**Gallus gallus E1BRV1, Zinc finger ZZ-type and EF-hand domain containing 1**

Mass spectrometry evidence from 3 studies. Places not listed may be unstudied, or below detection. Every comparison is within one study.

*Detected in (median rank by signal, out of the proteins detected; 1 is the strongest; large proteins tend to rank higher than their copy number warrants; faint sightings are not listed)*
- bursa of Fabricius (Gallus gallus with Reticuloendotheliosis virus) | no. 1800 of 5600 (1 study)
- DT40 cells | no. 2700 of 6100 (1 study)

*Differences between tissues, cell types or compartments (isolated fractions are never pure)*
- Gallus gallus embryo cells | migrasomes (collagen) vs cell body | 1.4x lower (n=3)
- Gallus gallus embryo cells | migrasomes (trypsin) vs cell body | 1.6x lower (n=2)